# At3g03160 (B-cell receptor-associated-like protein) in Arabidopsis thaliana [AT3G03160]

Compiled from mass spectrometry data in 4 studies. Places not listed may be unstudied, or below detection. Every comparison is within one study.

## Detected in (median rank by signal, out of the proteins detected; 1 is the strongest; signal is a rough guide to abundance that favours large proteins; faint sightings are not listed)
• root: no. 4900 of 7800 (2 studies, 4800 to 5000)
• seed: no. 4900 of 7800 (1 study)
• whole plant: no. 7100 of 10000 (1 study)